DR1, Protein Dr1 in Equus caballus

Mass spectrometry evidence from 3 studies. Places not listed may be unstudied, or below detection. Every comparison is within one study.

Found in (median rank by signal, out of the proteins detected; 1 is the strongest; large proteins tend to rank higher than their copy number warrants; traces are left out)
superficial digital flexor tendon: no. 1300 of 4600 (1 study)
deep digital flexor tendon: no. 1400 of 3900 (1 study)
common digital extensor tendon: no. 1400 of 3800 (1 study)
articular cartilage: no. 1800 of 3000 (1 study)
myofibroblasts: no. 2200 of 3200 (1 study)